## Proteins in Moorella thermoacetica ATCC 39073 spores formed at 55 °C (rows 1–312 of 624)

Moorella thermoacetica is a thermophilic anaerobic acetogen that fixes CO2 into acetyl-CoA through the Wood–Ljungdahl pathway, and its spores are among the most heat-resistant known in food spoilage. Here spores were produced on meat liver agar at the optimal growth temperature of 55 °C, harvested, and heated at 100 °C for 10 minutes to kill remaining vegetative cells. Total protein was then extracted from the spore suspension and identified by label-free LC-MS/MS.

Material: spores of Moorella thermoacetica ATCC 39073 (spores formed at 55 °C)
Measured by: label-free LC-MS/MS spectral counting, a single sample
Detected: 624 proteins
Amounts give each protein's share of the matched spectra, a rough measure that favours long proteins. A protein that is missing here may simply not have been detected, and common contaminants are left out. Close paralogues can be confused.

1. Maut_01483 CO-methylating acetyl-CoA synthase [2.2%]
2. nifJ Pyruvate:ferredoxin oxidoreductase [2.1%]
3. P27989 Carbon monoxide dehydrogenase/acetyl-CoA synthase subunit beta from Moorella thermoacetica [1.9%]
4. preT Ferredoxin--NADP reductase [1.7%]
5. ppdK Pyruvate, phosphate dikinase [1.5%]
6. groL_2 Chaperonin GroEL [1.3%]
7. acsC Corrinoid/iron-sulfur protein large subunit from Moorella thermoacetica [1.2%]
8. tufB Elongation factor Tu [1.2%]
9. padG_3 NADH-dependent phenylglyoxylate dehydrogenase subunit alpha [1.2%]
10. fhs Formate--tetrahydrofolate ligase from Moorella thermoacetica [1.2%]
11. porD_2 Pyruvate synthase subunit PorD [1.2%]
12. folD Bifunctional protein FolD [0.84%]
13. ahcY Adenosylhomocysteinase [0.82%]
14. porB_2 Oxalate oxidoreductase subunit beta [0.76%]
15. pyrK_2 Dihydroorotate dehydrogenase B, electron transfer subunit [0.76%]
16. acsD Corrinoid/iron-sulfur protein small subunit from Moorella thermoacetica [0.74%]
17. fdhB NADP(+)-dependent formate dehydrogenase subunit beta from Moorella thermoacetica [0.71%]
18. gap Glyceraldehyde-3-phosphate dehydrogenase [0.7%]
19. acsE 5-methyltetrahydrofolate:corrinoid/iron-sulfur protein co-methyltransferase from Moorella thermoacetica [0.64%]
20. spoIVA Stage IV sporulation protein A [0.56%]
21. clpC Negative regulator of genetic competence ClpC/MecB [0.55%]
22. eno Enolase [0.53%]
23. dsvA_2 Sulfite reductase, dissimilatory-type subunit alpha [0.53%]
24. fdhA NADP(+)-dependent formate dehydrogenase subunit alpha from Moorella thermoacetica [0.52%]
25. rpoB DNA-directed RNA polymerase subunit beta [0.5%]
26. atpA ATP synthase subunit alpha [0.5%]
27. aspS Aspartate--tRNA(Asp/Asn) ligase [0.49%]
28. dsvB_1 Sulfite reductase, dissimilatory-type subunit beta [0.48%]
29. fldC_4 R-phenyllactate dehydratase beta subunit [0.48%]
30. metH_8 Methionine synthase [0.47%]
31. Maut_01473 Methylene-tetrahydrofolate reductase C-terminal-like domain-containing protein [0.44%]
32. ackA Acetate kinase [0.43%]
33. atpD ATP synthase subunit beta [0.43%]
34. ilvC Ketol-acid reductoisomerase (NADP(+)) [0.42%]
35. fldC_2 R-phenyllactate dehydratase beta subunit [0.42%]
36. cfiA 2-oxoglutarate carboxylase large subunit [0.42%]
37. Maut_02469 Hemerythrin HHE cation binding domain protein [0.41%]
38. Maut_01784 Aminotransferase [0.41%]
39. yitJ Methylenetetrahydrofolate reductase [0.4%]
40. hndD_3 NADP-reducing hydrogenase subunit HndC [0.38%]
41. MOOR_02400 Leucine-binding protein domain-containing protein [0.37%]
42. thiC_1 Phosphomethylpyrimidine synthase [0.37%]
43. hisC2 Histidinol-phosphate aminotransferase [0.36%]
44. Maut_01490 Methanol-cobalamin methyltransferase B subunit [0.36%]
45. ispH 4-hydroxy-3-methylbut-2-enyl diphosphate reductase [0.36%]
46. minD_4 Septum site-determining protein MinD [0.35%]
47. Maut_02854 AMMECR1 domain-containing protein [0.35%]
48. dnaK Chaperone protein DnaK [0.34%]
49. nqrF_2 Na(+)-translocating NADH-quinone reductase subunit F [0.34%]
50. apc1 Acetophenone carboxylase alpha subunit [0.34%]
51. cysK_2 Cysteine synthase [0.34%]
52. sdhE_1 8-methylmenaquinol:fumarate reductase membrane anchor subunit [0.34%]
53. nqrF_1 Na(+)-translocating NADH-quinone reductase subunit F [0.34%]
54. metK S-adenosylmethionine synthase [0.34%]
55. citE Citrate lyase subunit beta [0.32%]
56. rpoC DNA-directed RNA polymerase subunit beta' [0.32%]
57. rbr Rubrerythrin [0.32%]
58. dmdA_1 2,3-dimethylmalate dehydratase large subunit [0.32%]
59. pduL_2 Phosphate propanoyltransferase [0.32%]
60. ileS Isoleucine--tRNA ligase [0.31%]
61. mtaD_1 5-methylthioadenosine/S-adenosylhomocysteine deaminase [0.31%]
62. ilvD_3 Dihydroxy-acid dehydratase [0.31%]
63. dsvC Sulfite reductase, dissimilatory-type subunit gamma [0.31%]
64. Maut_02792 BREX system P-loop protein BrxC [0.31%]
65. pnp Polyribonucleotide nucleotidyltransferase [0.31%]
66. fprA Nitric oxide reductase [0.31%]
67. Maut_01477 sn-glycerol-3-phosphate dehydrogenase subunit C [0.31%]
68. pgk Phosphoglycerate kinase [0.3%]
69. pdxS Pyridoxal 5'-phosphate synthase subunit PdxS [0.3%]
70. rsxB_2 Electron transport complex subunit RsxB [0.3%]
71. leuA_4 2-isopropylmalate synthase [0.3%]
72. fba Fructose-bisphosphate aldolase [0.3%]
73. accC Biotin carboxylase [0.29%]
74. thiC_2 Phosphomethylpyrimidine synthase [0.29%]
75. hndC_3 NADP-reducing hydrogenase subunit HndC [0.29%]
76. codY Global transcriptional regulator CodY [0.29%]
77. guaA_2 GMP synthase [glutamine-hydrolyzing] [0.29%]
78. apeA M18 family aminopeptidase [0.28%]
79. glyS Glycine--tRNA ligase beta subunit [0.28%]
80. nqo4 NADH-quinone oxidoreductase subunit D [0.28%]
81. rpsD Small ribosomal subunit protein uS4 [0.28%]
82. adhA Long-chain primary alcohol dehydrogenase AdhA [0.28%]
83. MOOR_00370 Putative FAD-linked oxidoreductase [0.26%]
84. alaS Alanine--tRNA ligase [0.26%]
85. Maut_02829 Indolepyruvate oxidoreductase subunit IorA [0.26%]
86. adk Adenylate kinase [0.26%]
87. purA Adenylosuccinate synthetase [0.26%]
88. gcvPB Probable glycine dehydrogenase (decarboxylating) subunit 2 [0.26%]
89. ftsZ Cell division protein FtsZ [0.26%]
90. phoU_2 Phosphate-specific transport system accessory protein PhoU [0.26%]
91. gatB Aspartyl/glutamyl-tRNA(Asn/Gln) amidotransferase subunit B [0.25%]
92. rbr3A Reverse rubrerythrin-1 [0.25%]
93. rplE Large ribosomal subunit protein uL5 [0.25%]
94. MOOR_23740 NAD-dependent malic enzyme [0.25%]
95. sucC Succinyl-CoA ligase [0.25%]
96. cobT Nicotinate-nucleotide--dimethylbenzimidazole phosphoribosyltransferase [0.25%]
97. rpsB Small ribosomal subunit protein uS2 [0.24%]
98. gltX1 Glutamate--tRNA ligase [0.24%]
99. Maut_01253 DUF2148 domain-containing protein [0.24%]
100. MOOR_00390 Ferredoxin--NADP reductase [0.24%]
101. guaB_2 Inosine-5'-monophosphate dehydrogenase [0.24%]
102. MOOR_14260 Purine-binding protein [0.24%]
103. tpiA_2 Triosephosphate isomerase [0.23%]
104. lysA Diaminopimelate decarboxylase [0.23%]
105. leuB 3-isopropylmalate dehydrogenase [0.23%]
106. rpoA DNA-directed RNA polymerase subunit alpha [0.23%]
107. fusA_2 Elongation factor G [0.23%]
108. gltD_2 Glutamate synthase [0.23%]
109. clpP ATP-dependent Clp protease proteolytic subunit [0.23%]
110. Maut_01833 AraC family transcriptional regulator [0.22%]
111. gcvT Aminomethyltransferase [0.22%]
112. MOOR_07910 ArCR [0.22%]
113. mreB_1 Cell shape-determining protein MreB [0.22%]
114. nrdZ_2 Vitamin B12-dependent ribonucleotide reductase [0.22%]
115. paaK_1 Phenylacetate-coenzyme A ligase [0.22%]
116. dapB 4-hydroxy-tetrahydrodipicolinate reductase [0.2%]
117. thiD Hydroxymethylpyrimidine/phosphomethylpyrimidine kinase [0.2%]
118. Maut_01759 FmdE, Molybdenum formylmethanofuran dehydrogenase operon [0.2%]
119. ykoD_2 Putative HMP/thiamine import ATP-binding protein YkoD [0.2%]
120. secA Protein translocase subunit SecA [0.2%]
121. dmdA_2 3-isopropylmalate dehydratase large subunit [0.2%]
122. thrZ Threonine--tRNA ligase [0.19%]
123. MOOR_15900 Iron-sulfur flavoprotein [0.19%]
124. rplC Large ribosomal subunit protein uL3 [0.19%]
125. pfkA1_1 ATP-dependent 6-phosphofructokinase [0.19%]
126. mtaD_2 5-methylthioadenosine/S-adenosylhomocysteine deaminase [0.19%]
127. valS Valine--tRNA ligase [0.19%]
128. lutA_2 8-methylmenaquinol:fumarate reductase membrane anchor subunit [0.19%]
129. ndhI_5 NAD(P)H-quinone oxidoreductase subunit I [0.19%]
130. yqfL Putative pyruvate, phosphate dikinase regulatory protein [0.19%]
131. zraR_1 Transcriptional regulatory protein ZraR [0.19%]
132. ychF Ribosome-binding ATPase YchF [0.19%]
133. recA Protein RecA [0.19%]
134. serS Serine--tRNA ligase [0.18%]
135. cysK_1 Cysteine synthase [0.18%]
136. MOOR_07400 Probable 6-oxopurine nucleoside phosphorylase [0.18%]
137. acsE_2 5-methyltetrahydrofolate:corrinoid/iron-sulfur protein co-methyltransferase [0.18%]
138. gcvPA Probable glycine dehydrogenase (decarboxylating) subunit 1 [0.18%]
139. glmM Phosphoglucosamine mutase [0.18%]
140. pfkA ATP-dependent 6-phosphofructokinase [0.18%]
141. yhdN_1 General stress protein 69 [0.18%]
142. ilvE_3 Branched-chain-amino-acid aminotransferase [0.18%]
143. pqqE_2 Coenzyme PQQ synthesis protein E [0.18%]
144. hypE_1 Hydrogenase expression/formation protein HypE [0.18%]
145. argF' Ornithine carbamoyltransferase [0.18%]
146. thiG Thiazole synthase [0.18%]
147. gatA Glutamyl-tRNA(Gln) amidotransferase subunit A [0.18%]
148. hndD_1 NADP-reducing hydrogenase subunit HndC [0.17%]
149. rplY Large ribosomal subunit protein bL25 [0.17%]
150. rny_1 Ribonuclease Y [0.17%]
151. murI_2 Glutamate racemase [0.17%]
152. sucD_3 Succinyl-CoA ligase [0.17%]
153. Maut_01458 Glutamate synthase domain-containing protein [0.17%]
154. apc3 Acetophenone carboxylase gamma subunit [0.17%]
155. Maut_01474 Methyl-viologen-reducing hydrogenase, delta subunit [0.17%]
156. ptsI Phosphoenolpyruvate-protein phosphotransferase [0.17%]
157. Maut_02493 Aminotransferase [0.17%]
158. cinA_1 Molybdopterin molybdenumtransferase [0.17%]
159. iscS_2 Cysteine desulfurase IscS [0.17%]
160. ftsH_4 ATP-dependent zinc metalloprotease FtsH [0.17%]
161. asrB_1 Anaerobic sulfite reductase subunit B [0.16%]
162. argG Argininosuccinate synthase [0.16%]
163. fldI_1 2-hydroxyisocaproyl-CoA dehydratase activator [0.16%]
164. spo0A Stage 0 sporulation protein A homolog [0.16%]
165. adeC Adenine deaminase [0.16%]
166. guaB_3 Inosine-5'-monophosphate dehydrogenase [0.16%]
167. hom Homoserine dehydrogenase [0.16%]
168. leuS Leucine--tRNA ligase [0.16%]
169. MOOR_26230 CRISPR-associated protein, Csd2 family [0.16%]
170. argE Acetylornithine deacetylase [0.16%]
171. speE_1 Polyamine aminopropyltransferase [0.16%]
172. hrb_1 High molecular weight rubredoxin [0.16%]
173. rpsH Small ribosomal subunit protein uS8 [0.16%]
174. rpsG Small ribosomal subunit protein uS7 [0.16%]
175. mcbR_1 HTH-type transcriptional regulator McbR [0.16%]
176. Maut_00906 Phage shock protein A, PspA [0.14%]
177. thrC_1 Threonine synthase [0.14%]
178. guaA_3 GMP synthase [glutamine-hydrolyzing] [0.14%]
179. Maut_02433 OsmC-like protein [0.14%]
180. glyQ Glycine--tRNA ligase alpha subunit [0.14%]
181. MOOR_14250 Putative 2-hydroxyacid dehydrogenase [0.14%]
182. minD_2 Septum site-determining protein MinD [0.14%]
183. nqo6 NADH-quinone oxidoreductase subunit B [0.14%]
184. MOOR_02780 Tritium exchange subunit [0.14%]
185. trmA tRNA/tmRNA (Uracil-C(5))-methyltransferase [0.14%]
186. hdaH Histone deacetylase-like amidohydrolase [0.14%]
187. hisS Histidine--tRNA ligase [0.14%]
188. dapL LL-diaminopimelate aminotransferase [0.14%]
189. moaA_2 Coenzyme PQQ synthesis protein E [0.14%]
190. proS Proline--tRNA ligase [0.14%]
191. cobQ Cobyric acid synthase [0.14%]
192. MOTE_00410 PrkA AAA domain protein [0.14%]
193. murD_2 UDP-N-acetylmuramoylalanine--D-glutamate ligase [0.14%]
194. argS Arginine--tRNA ligase [0.14%]
195. triA 5-methylthioadenosine/S-adenosylhomocysteine deaminase [0.14%]
196. murAA_1 UDP-N-acetylglucosamine 1-carboxyvinyltransferase [0.14%]
197. Maut_01658 Amylo-alpha-1,6-glucosidase [0.14%]
198. asrA_1 Anaerobic sulfite reductase subunit A [0.14%]
199. yfmC_2 Fe(3+)-citrate-binding protein YfmC [0.14%]
200. tsf Elongation factor Ts [0.13%]
201. deoB Phosphopentomutase [0.13%]
202. icd Isocitrate dehydrogenase [0.13%]
203. metG Methionine--tRNA ligase [0.13%]
204. patA_2 Aminotransferase PigE [0.13%]
205. sgcG 2-amino-4-deoxychorismate dehydrogenase [0.13%]
206. nicX_3 2,5-dihydroxypyridine 5,6-dioxygenase [0.13%]
207. galE_4 UDP-glucose 4-epimerase [0.13%]
208. Maut_01163 Probable nitronate monooxygenase [0.13%]
209. acsE_4 5-methyltetrahydrofolate:corrinoid/iron-sulfur protein co-methyltransferase [0.13%]
210. Maut_01678 Manganese catalase [0.13%]
211. polA_2 DNA polymerase I [0.13%]
212. infC Translation initiation factor IF-3 [0.13%]
213. pgiA glucose-6-phosphate isomerase [0.13%]
214. glyA Serine hydroxymethyltransferase [0.13%]
215. pdxA2 4-hydroxythreonine-4-phosphate dehydrogenase 2 [0.13%]
216. pyk Pyruvate kinase [0.13%]
217. Maut_01584 ATPase [0.13%]
218. lutB Lactate utilization protein B [0.13%]
219. Maut_01419 Hydroxyneurosporene synthase (CrtC) [0.13%]
220. rplS Large ribosomal subunit protein bL19 [0.12%]
221. murC UDP-N-acetylmuramate--L-alanine ligase [0.12%]
222. pgm Phosphoglucomutase [0.12%]
223. lon1 Lon protease [0.12%]
224. purH Bifunctional purine biosynthesis protein PurH [0.12%]
225. infB Translation initiation factor IF-2 [0.12%]
226. MOTE_25300 OsmC-like protein [0.12%]
227. MOOR_25400 Indolepyruvate oxidoreductase subunit beta [0.12%]
228. Maut_02095 Coat F domain protein [0.12%]
229. enr 2-enoate reductase [0.12%]
230. MOOR_09220 Archaeal ATPase [0.12%]
231. rpsC Small ribosomal subunit protein uS3 [0.12%]
232. folP Dihydropteroate synthase [0.12%]
233. lysS Lysine--tRNA ligase [0.12%]
234. Maut_01015 F420H2 dehydrogenase subunit F [0.12%]
235. Maut_01608 Methylcobalamin:coenzyme M methyltransferase [0.12%]
236. Maut_01900 Succinate dehydrogenase/fumarate reductase iron-sulfur subunit [0.12%]
237. hspA Spore protein SP21 [0.12%]
238. MOOR_05600 Pyruvate formate lyase-activating protein [0.12%]
239. addA ATP-dependent helicase/nuclease subunit A [0.12%]
240. ppa inorganic diphosphatase [0.12%]
241. lutC Lactate utilization protein C [0.11%]
242. ilvB_1 Acetolactate synthase [0.11%]
243. MOOR_19610 Iron-sulfur cluster carrier protein [0.11%]
244. rplL Large ribosomal subunit protein bL12 [0.11%]
245. Maut_00921 Metal-dependent hydrolase [0.11%]
246. ftsY Signal recognition particle receptor FtsY [0.11%]
247. alr_2 Alanine racemase [0.11%]
248. garK Glycerate 2-kinase [0.11%]
249. Maut_00130 SirA-like protein [0.11%]
250. cobO Cob(I)yrinic acid a,c-diamide adenosyltransferase [0.11%]
251. rpsK Small ribosomal subunit protein uS11 [0.11%]
252. rplU Large ribosomal subunit protein bL21 [0.11%]
253. cbiF Cobalt-precorrin-4 C(11)-methyltransferase [0.11%]
254. gloC Hydroxyacylglutathione hydrolase GloC [0.11%]
255. ndhL_1 Nicotinate dehydrogenase large molybdopterin subunit [0.11%]
256. lpd Dihydrolipoyl dehydrogenase [0.11%]
257. gyrA DNA gyrase subunit A [0.11%]
258. mnmC_2 tRNA 5-methylaminomethyl-2-thiouridine biosynthesis bifunctional protein MnmC [0.11%]
259. carB Carbamoyl phosphate synthase large chain [0.11%]
260. ydhV_3 Putative oxidoreductase YdhV [0.11%]
261. pyrE Orotate phosphoribosyltransferase [0.11%]
262. rplJ Large ribosomal subunit protein uL10 [0.11%]
263. argD Acetylornithine aminotransferase [0.11%]
264. rho Transcription termination factor Rho [0.11%]
265. prs Ribose-phosphate pyrophosphokinase [0.11%]
266. pncB2 nicotinate phosphoribosyltransferase [0.11%]
267. mglA_2 Galactose/methyl galactoside import ATP-binding protein MglA [0.11%]
268. mtnP S-methyl-5'-thioadenosine phosphorylase [0.11%]
269. atpG ATP synthase gamma chain [0.11%]
270. ligA DNA ligase [0.11%]
271. ypeB Sporulation protein YpeB [0.11%]
272. MOTE_13560 PRC-barrel domain protein [0.096%]
273. mnaA UDP-N-acetylglucosamine 2-epimerase (non-hydrolyzing) [0.096%]
274. larC Pyridinium-3,5-bisthiocarboxylic acid mononucleotide nickel insertion protein [0.096%]
275. hemB Delta-aminolevulinic acid dehydratase [0.096%]
276. Maut_03083 Pyruvate kinase, alpha/beta domain [0.096%]
277. proA Gamma-glutamyl phosphate reductase [0.096%]
278. panB_1 3-methyl-2-oxobutanoate hydroxymethyltransferase [0.096%]
279. mcsB Protein-arginine kinase [0.096%]
280. rex_2 Redox-sensing transcriptional repressor Rex [0.096%]
281. Maut_02079 ATPase [0.096%]
282. cysS Cysteine--tRNA ligase [0.096%]
283. murE UDP-N-acetylmuramoyl-L-alanyl-D-glutamate--2,6-diaminopimelate ligase [0.096%]
284. ndhI_2 NAD(P)H-quinone oxidoreductase subunit I [0.096%]
285. asrC_1 Anaerobic sulfite reductase subunit C [0.096%]
286. bfr Bacterioferritin [0.096%]
287. dnaN Beta sliding clamp [0.096%]
288. pstS1 Phosphate-binding protein [0.096%]
289. hisD Histidinol dehydrogenase [0.096%]
290. mtnA 5-deoxyribose 1-phosphate isomerase [0.096%]
291. apc4 Acetophenone carboxylase delta subunit [0.096%]
292. rbo Desulfoferrodoxin [0.096%]
293. MOOR_06300 Glycolate oxidase iron-sulfur subunit [0.096%]
294. devR CRISPR-associated protein Cas7/Cst2/DevR [0.084%]
295. purN Phosphoribosylglycinamide formyltransferase [0.084%]
296. galE_3 UDP-glucose 4-epimerase [0.084%]
297. hemL Glutamate-1-semialdehyde 2,1-aminomutase [0.084%]
298. yidA Sugar phosphatase YidA [0.084%]
299. Maut_01008 Heat induced stress protein YflT [0.084%]
300. rplV Large ribosomal subunit protein uL22 [0.084%]
301. bluB 5,6-dimethylbenzimidazole synthase [0.084%]
302. tpiA Triosephosphate isomerase [0.084%]
303. asrA_2 Anaerobic sulfite reductase subunit A [0.084%]
304. rplM Large ribosomal subunit protein uL13 [0.084%]
305. nudF ADP-ribose pyrophosphatase [0.084%]
306. xynA1_4 Endo-1,4-beta-xylanase A [0.084%]
307. pnpB p-benzoquinone reductase [0.084%]
308. ftsH_1 ATP-dependent zinc metalloprotease FtsH [0.084%]
309. hcp Hydroxylamine reductase [0.084%]
310. nicX_1 2,5-dihydroxypyridine 5,6-dioxygenase [0.084%]
311. thiI Probable tRNA sulfurtransferase [0.084%]
312. hyuA D-phenylhydantoinase [0.084%]

The most abundant proteins are Wood–Ljungdahl enzymes, including CO dehydrogenase/acetyl-CoA synthase, the corrinoid iron-sulfur protein subunits, formate–tetrahydrofolate ligase and the AcsE methyltransferase, alongside pyruvate:ferredoxin oxidoreductase. The sporulation morphogenetic protein SpoIVA and Spo0A are also detected. Because this bacterium sporulates poorly, the suspension may still contain debris from vegetative cells, so part of the metabolic enzyme signal may not come from spores themselves. Values are each protein's share of the total spectral count, not absolute amounts.